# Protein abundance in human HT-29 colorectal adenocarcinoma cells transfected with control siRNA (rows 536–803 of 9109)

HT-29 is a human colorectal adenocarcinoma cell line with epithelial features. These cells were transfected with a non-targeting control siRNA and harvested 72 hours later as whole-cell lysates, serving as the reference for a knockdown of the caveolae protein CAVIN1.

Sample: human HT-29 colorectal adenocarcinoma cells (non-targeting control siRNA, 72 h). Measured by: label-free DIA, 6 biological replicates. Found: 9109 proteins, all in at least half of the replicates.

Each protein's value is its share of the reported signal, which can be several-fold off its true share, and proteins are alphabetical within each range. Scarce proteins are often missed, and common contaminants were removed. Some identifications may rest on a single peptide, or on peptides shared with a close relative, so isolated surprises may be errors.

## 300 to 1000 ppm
* ABCD1 ATP-binding cassette sub-family D member 1 [P33897]
* ABCF1 ATP-binding cassette sub-family F member 1 [Q8NE71]
* ACAA2 3-ketoacyl-CoA thiolase, mitochondrial [P42765]
* ADSS2 Adenylosuccinate synthetase isozyme 2 [P30520]
* AIMP1 Aminoacyl tRNA synthase complex-interacting multifunctional protein 1 [Q12904]
* AIMP2 Aminoacyl tRNA synthase complex-interacting multifunctional protein 2 [Q13155]
* AK1 Adenylate kinase isoenzyme 1 [P00568]
* AKR1C3 Aldo-keto reductase family 1 member C3 [P42330]
* ALDH18A1 Delta-1-pyrroline-5-carboxylate synthase [P54886]
* ANXA10 Annexin A10 [Q9UJ72]
* ARCN1 Coatomer subunit delta [P48444]
* ARPC2 Actin-related protein 2/3 complex subunit 2 [O15144]
* ARPC3 Actin-related protein 2/3 complex subunit 3 [O15145]
* ARPC5 Actin-related protein 2/3 complex subunit 5 [O15511]
* ARPC5L Actin-related protein 2/3 complex subunit 5-like protein [Q9BPX5]
* ATAD3A ATPase family AAA domain-containing protein 3A [Q9NVI7]
* ATP2A2 Sarcoplasmic/endoplasmic reticulum calcium ATPase 2 [P16615]
* ATP5MF ATP synthase F(0) complex subunit f, mitochondrial [P56134]
* ATP5PB ATP synthase peripheral stalk subunit b, mitochondrial [P24539]
* BOLA2 BolA-like protein 2 [Q9H3K6]
* BSG Basigin [P35613]
* CACYBP Calcyclin-binding protein [Q9HB71]
* CAD Multifunctional protein CAD [P27708]
* CALB2 Calretinin [P22676]
* CAND1 Cullin-associated NEDD8-dissociated protein 1 [Q86VP6]
* CAPNS1 Calpain small subunit 1 [P04632]
* CAPZA1 F-actin-capping protein subunit alpha-1 [P52907]
* CAT Catalase [P04040]
* CD2AP CD2-associated protein [Q9Y5K6]
* CDC42 Cell division control protein 42 homolog [P60953]
* CDH1 Cadherin-1 [P12830]
* CDK1 Cyclin-dependent kinase 1 [P06493]
* CLDN3 Claudin-3 [O15551]
* CLTA Clathrin light chain A [P09496]
* CMBL Carboxymethylenebutenolidase homolog [Q96DG6]
* COMT Catechol O-methyltransferase [P21964]
* COPB1 Coatomer subunit beta [P53618]
* COPB2 Coatomer subunit beta' [P35606]
* COTL1 Coactosin-like protein [Q14019]
* CRIP1 Cysteine-rich protein 1 [P50238]
* CRYZ Quinone oxidoreductase [Q08257]
* CSRP1 Cysteine and glycine-rich protein 1 [P21291]
* CTBP2 C-terminal-binding protein 2 [P56545]
* CTNND1 Catenin delta-1 [O60716]
* CYB5R3 NADH-cytochrome b5 reductase 3 [P00387]
* CYC1 Cytochrome c1, heme protein, mitochondrial [P08574]
* CYCS Cytochrome c [P99999]
* DAD1 Dolichyl-diphosphooligosaccharide--protein glycosyltransferase subunit DAD1 [P61803]
* DDB1 DNA damage-binding protein 1 [Q16531]
* DDX19A ATP-dependent RNA helicase DDX19A [Q9NUU7]
* DERL1 Derlin-1 [Q9BUN8]
* DHCR7 7-dehydrocholesterol reductase [Q9UBM7]
* DIAPH1 Protein diaphanous homolog 1 [O60610]
* DNM2 Dynamin-2 [P50570]
* DPYSL5 Dihydropyrimidinase-related protein 5 [Q9BPU6]
* EBP 3-beta-hydroxysteroid-Delta(8),Delta(7)-isomerase [Q15125]
* ECH1 Delta(3,5)-Delta(2,4)-dienoyl-CoA isomerase, mitochondrial [Q13011]
* EIF2S1 Eukaryotic translation initiation factor 2 subunit 1 [P05198]
* EIF3K Eukaryotic translation initiation factor 3 subunit K [Q9UBQ5]
* EIF4B Eukaryotic translation initiation factor 4B [P23588]
* EPCAM Epithelial cell adhesion molecule [P16422]
* EPHX1 Epoxide hydrolase 1 [P07099]
* EPPK1 Epiplakin [P58107]
* EPRS1 Bifunctional glutamate/proline--tRNA ligase [P07814]
* EPS8L2 Epidermal growth factor receptor kinase substrate 8-like protein 2 [Q9H6S3]
* ERH Enhancer of rudimentary homolog [P84090]
* ETF1 Eukaryotic peptide chain release factor subunit 1 [P62495]
* F11R Junctional adhesion molecule A [Q9Y624]
* FARSB Phenylalanine--tRNA ligase beta subunit [Q9NSD9]
* FKBP1A Peptidyl-prolyl cis-trans isomerase FKBP1A [P62942]
* GART Trifunctional purine biosynthetic protein adenosine-3 [P22102]
* GSTK1 Glutathione S-transferase kappa 1 [Q9Y2Q3]
* GTF2H1 General transcription factor IIH subunit 1 [P32780]
* GTF2I General transcription factor II-I [P78347]
* H1-0 Histone H1.0 [P07305]
* HARS1 Histidine--tRNA ligase, cytoplasmic [P12081]
* HDAC1 Histone deacetylase 1 [Q13547]
* HMGB3 High mobility group protein B3 [O15347]
* HSD17B10 3-hydroxyacyl-CoA dehydrogenase type-2 [Q99714]
* HSD17B4 Peroxisomal multifunctional enzyme type 2 [P51659]
* HYOU1 Hypoxia up-regulated protein 1 [Q9Y4L1]
* IDE Insulin-degrading enzyme [P14735]
* IMPDH2 Inosine-5'-monophosphate dehydrogenase 2 [P12268]
* IPO5 Importin-5 [O00410]
* IPO7 Importin-7 [O95373]
* ITGB1 Integrin beta-1 [P05556]
* LAD1 Ladinin-1 [O00515]
* LAMP2 Lysosome-associated membrane glycoprotein 2 [P13473]
* LCP1 Plastin-2 [P13796]
* LMNB1 Lamin-B1 [P20700]
* MAGOHB Protein mago nashi homolog 2 [Q96A72]
* MAPRE1 Microtubule-associated protein RP/EB family member 1 [Q15691]
* MARCKS Myristoylated alanine-rich C-kinase substrate [P29966]
* MATR3 Matrin-3 [P43243]
* MCF2L Guanine nucleotide exchange factor DBS [O15068]
* MCM2 DNA replication licensing factor MCM2 [P49736]
* MCM3 DNA replication licensing factor MCM3 [P25205]
* MLEC Malectin [Q14165]
* MRPS27 Small ribosomal subunit protein mS27 [Q92552]
* MTAP S-methyl-5'-thioadenosine phosphorylase [Q13126]
* MTPN Myotrophin [P58546]
* MYH11 Myosin-11 [P35749]
* NANS N-acetylneuraminate-9-phosphate synthase [Q9NR45]
* NAP1L4 Nucleosome assembly protein 1-like 4 [Q99733]
* NAPA Alpha-soluble NSF attachment protein [P54920]
* NIBAN2 Protein Niban 2 [Q96TA1]
* NUDC Nuclear migration protein nudC [Q9Y266]
* NUDT21 Cleavage and polyadenylation specificity factor subunit 5 [O43809]
* NUTF2 Nuclear transport factor 2 [P61970]
* OTUB1 Ubiquitin thioesterase OTUB1 [Q96FW1]
* PABPC4 Polyadenylate-binding protein 4 [Q13310]
* PABPN1 Polyadenylate-binding protein 2 [Q86U42]
* PDCD10 Programmed cell death protein 10 [Q9BUL8]
* PDCD6 Programmed cell death protein 6 [O75340]
* PDLIM1 PDZ and LIM domain protein 1 [O00151]
* PFDN1 Prefoldin subunit 1 [O60925]
* PFDN2 Prefoldin subunit 2 [Q9UHV9]
* PFN2 Profilin-2 [P35080]
* PLS1 Plastin-1 [Q14651]
* PNP Purine nucleoside phosphorylase [P00491]
* PODXL Podocalyxin [O00592]
* PPP2R1A Serine/threonine-protein phosphatase 2A 65 kDa regulatory subunit A alpha isoform [P30153]
* PRPF19 Pre-mRNA-processing factor 19 [Q9UMS4]
* PSMB2 Proteasome subunit beta type-2 [P49721]
* PSMC1 26S proteasome regulatory subunit 4 [P62191]
* PSMC3 26S proteasome regulatory subunit 6A [P17980]
* PSMC5 26S proteasome regulatory subunit 8 [P62195]
* PSMD14 26S proteasome non-ATPase regulatory subunit 14 [O00487]
* PSMD2 26S proteasome non-ATPase regulatory subunit 2 [Q13200]
* PSMD4 26S proteasome non-ATPase regulatory subunit 4 [P55036]
* PSMD5 26S proteasome non-ATPase regulatory subunit 5 [Q16401]
* RAB1A Ras-related protein Rab-1A [P62820]
* RAB2A Ras-related protein Rab-2A [P61019]
* RABL3 Rab-like protein 3 [Q5HYI8]
* RAD23B UV excision repair protein RAD23 homolog B [P54727]
* RNPEP Aminopeptidase B [Q9H4A4]
* RNPS1 RNA-binding protein with serine-rich domain 1 [Q15287]
* RPL22 Large ribosomal subunit protein eL22 [P35268]
* RPL29 Large ribosomal subunit protein eL29 [P47914]
* RPL36A Large ribosomal subunit protein eL42 [P83881]
* RPS15 Small ribosomal subunit protein uS19 [P62841]
* RPS27 Small ribosomal subunit protein eS27 [P42677]
* RRM1 Ribonucleoside-diphosphate reductase large subunit [P23921]
* RSL1D1 Ribosomal L1 domain-containing protein 1 [O76021]
* RTCB RNA-splicing ligase RtcB homolog [Q9Y3I0]
* S100A13 Protein S100-A13 [Q99584]
* SAFB Scaffold attachment factor B1 [Q15424]
* SDCBP Syntenin-1 [O00560]
* SEC11A Signal peptidase complex catalytic subunit SEC11A [P67812]
* SERPINB5 Serpin B5 [P36952]
* SF1 Splicing factor 1 [Q15637]
* SF3B3 Splicing factor 3B subunit 3 [Q15393]
* SFXN1 Sideroflexin-1 [Q9H9B4]
* SLC25A1 Tricarboxylate transport protein, mitochondrial [P53007]
* SLC25A6 ADP/ATP translocase 3 [P12236]
* SNRNP70 U1 small nuclear ribonucleoprotein 70 kDa [P08621]
* SNRPA1 U2 small nuclear ribonucleoprotein A' [P09661]
* SNRPD2 Small nuclear ribonucleoprotein Sm D2 [P62316]
* SPINT1 Kunitz-type protease inhibitor 1 [O43278]
* SPINT2 Kunitz-type protease inhibitor 2 [O43291]
* SRP14 Signal recognition particle 14 kDa protein [P37108]
* SRSF9 Serine/arginine-rich splicing factor 9 [Q13242]
* SSBP1 Single-stranded DNA-binding protein, mitochondrial [Q04837]
* SSR1 Translocon-associated protein subunit alpha [P43307]
* SSRP1 FACT complex subunit SSRP1 [Q08945]
* STAT1 Signal transducer and activator of transcription 1-alpha/beta [P42224]
* STK24 Serine/threonine-protein kinase 24 [Q9Y6E0]
* STT3A Dolichyl-diphosphooligosaccharide--protein glycosyltransferase subunit STT3A [P46977]
* SUB1 Activated RNA polymerase II transcriptional coactivator p15 [P53999]
* SUGT1 Protein SGT1 homolog [Q9Y2Z0]
* TARS1 Threonine--tRNA ligase 1, cytoplasmic [P26639]
* TJP2 Tight junction protein 2 [Q9UDY2]
* TMCO1 Calcium load-activated calcium channel [Q9UM00]
* TMED3 Transmembrane emp24 domain-containing protein 3 [Q9Y3Q3]
* TMSB10 Thymosin beta-10 [P63313]
* TNKS1BP1 182 kDa tankyrase-1-binding protein [Q9C0C2]
* TOMM40 Mitochondrial import receptor subunit TOM40 homolog [O96008]
* TPM4 Tropomyosin alpha-4 chain [P67936]
* TPT1 Translationally-controlled tumor protein [P13693]
* TRIM29 Tripartite motif-containing protein 29 [Q14134]
* UBA2 SUMO-activating enzyme subunit 2 [Q9UBT2]
* UBE2L3 Ubiquitin-conjugating enzyme E2 L3 [P68036]
* UBE2M NEDD8-conjugating enzyme Ubc12 [P61081]
* UCHL3 Ubiquitin carboxyl-terminal hydrolase isozyme L3 [P15374]
* UQCRC1 Cytochrome b-c1 complex subunit 1, mitochondrial [P31930]
* UQCRC2 Cytochrome b-c1 complex subunit 2, mitochondrial [P22695]
* VAT1 Synaptic vesicle membrane protein VAT-1 homolog [Q99536]
* VBP1 Prefoldin subunit 3 [P61758]
* VDAC3 Non-selective voltage-gated ion channel VDAC3 [Q9Y277]
* VPS26A Vacuolar protein sorting-associated protein 26A [O75436]

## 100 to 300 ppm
* ACTR3 Actin-related protein 3 [P61158]
* ADCK2 Uncharacterized aarF domain-containing protein kinase 2 [Q7Z695]
* AHSA1 Activator of 90 kDa heat shock protein ATPase homolog 1 [O95433]
* AKR1B1 Aldo-keto reductase family 1 member B1 [P15121]
* ANXA13 Annexin A13 [P27216]
* AP1M1 AP-1 complex subunit mu-1 [Q9BXS5]
* APEX1 DNA repair nuclease/redox regulator APEX1 [P27695]
* ARL3 ADP-ribosylation factor-like protein 3 [P36405]
* BLM RecQ-like DNA helicase BLM [P54132]
* C11orf54 Ester hydrolase C11orf54 [Q9H0W9]
* CALU Calumenin [O43852]
* CAPRIN1 Caprin-1 [Q14444]
* CAPZA2 F-actin-capping protein subunit alpha-2 [P47755]
* CBR1 Carbonyl reductase [NADPH] 1 [P16152]
* CHD4 Chromodomain-helicase-DNA-binding protein 4 [Q14839]
* CTNNA1 Catenin alpha-1 [P35221]
* CYB5A Cytochrome b5 [P00167]
* DDX6 Probable ATP-dependent RNA helicase DDX6 [P26196]
* DHX15 ATP-dependent RNA helicase DHX15 [O43143]
* DLST Dihydrolipoyllysine-residue succinyltransferase component of 2-oxoglutarate dehydrogenase complex, mitochondrial [P36957]
* DPYSL2 Dihydropyrimidinase-related protein 2 [Q16555]
* DTYMK Thymidylate kinase [P23919]
* EIF3H Eukaryotic translation initiation factor 3 subunit H [O15372]
* EIF5B Eukaryotic translation initiation factor 5B [O60841]
* ERMP1 Endoplasmic reticulum metallopeptidase 1 [Q7Z2K6]
* GAR1 H/ACA ribonucleoprotein complex subunit 1 [Q9NY12]
* GFPT2 Glutamine--fructose-6-phosphate aminotransferase [isomerizing] 2 [O94808]
* GMDS GDP-mannose 4,6 dehydratase [O60547]
* GRPEL1 GrpE protein homolog 1, mitochondrial [Q9HAV7]
* GSR Glutathione reductase, mitochondrial [P00390]
* H2AC21 Histone H2A type 2-B [Q8IUE6]
* HADHB Trifunctional enzyme subunit beta, mitochondrial [P55084]
* HEXB Beta-hexosaminidase subunit beta [P07686]
* HK1 Hexokinase-1 [P19367]
* HP1BP3 Heterochromatin protein 1-binding protein 3 [Q5SSJ5]
* ITGA6 Integrin alpha-6 [P23229]
* ITGB4 Integrin beta-4 [P16144]
* LETM1 Mitochondrial proton/calcium exchanger protein [O95202]
* LYPLA1 Acyl-protein thioesterase 1 [O75608]
* MARS1 Methionine--tRNA ligase, cytoplasmic [P56192]
* MCM5 DNA replication licensing factor MCM5 [P33992]
* MGST1 Microsomal glutathione S-transferase 1 [P10620]
* MTCH2 Mitochondrial carrier homolog 2 [Q9Y6C9]
* MVP Major vault protein [Q14764]
* NARS1 Asparagine--tRNA ligase, cytoplasmic [O43776]
* NIPSNAP1 Protein NipSnap homolog 1 [Q9BPW8]
* NOLC1 Nucleolar and coiled-body phosphoprotein 1 [Q14978]
* PCBD1 Pterin-4-alpha-carbinolamine dehydratase [P61457]
* PDCD6IP Programmed cell death 6-interacting protein [Q8WUM4]
* PFKP ATP-dependent 6-phosphofructokinase, platelet type [Q01813]
* PGAM5 Serine/threonine-protein phosphatase PGAM5, mitochondrial [Q96HS1]
* PRPF8 Pre-mRNA-processing-splicing factor 8 [Q6P2Q9]
* PSMB7 Proteasome subunit beta type-7 [Q99436]
* PSMD11 26S proteasome non-ATPase regulatory subunit 11 [O00231]
* QARS1 Glutamine--tRNA ligase [P47897]
* RAD23A UV excision repair protein RAD23 homolog A [P54725]
* RBM39 RNA-binding protein 39 [Q14498]
* SARNP SAP domain-containing ribonucleoprotein [P82979]
* SERPINH1 Serpin H1 [P50454]
* SF3A3 Splicing factor 3A subunit 3 [Q12874]
* SF3B1 Splicing factor 3B subunit 1 [O75533]
* SF3B2 Splicing factor 3B subunit 2 [Q13435]
* SLC3A2 Amino acid transporter heavy chain SLC3A2 [P08195]
* SMS Spermine synthase [P52788]
* SNRPE Small nuclear ribonucleoprotein E [P62304]
* SRPRB Signal recognition particle receptor subunit beta [Q9Y5M8]
* TCEA1 Transcription elongation factor A protein 1 [P23193]
* TLN1 Talin-1 [Q9Y490]
* TOP2A DNA topoisomerase 2-alpha [P11388]
* TXNDC12 Thioredoxin domain-containing protein 12 [O95881]
* TXNL1 Thioredoxin-like protein 1 [O43396]
* UBE3C Ubiquitin-protein ligase E3C [Q15386]
* UQCRB Cytochrome b-c1 complex subunit 7 [P14927]
* USP5 Ubiquitin carboxyl-terminal hydrolase 5 [P45974]
* VARS1 Valine--tRNA ligase [P26640]
* VASP Vasodilator-stimulated phosphoprotein [P50552]
* XPO1 Exportin-1 [O14980]
* ZNF324 Zinc finger protein 324A [O75467]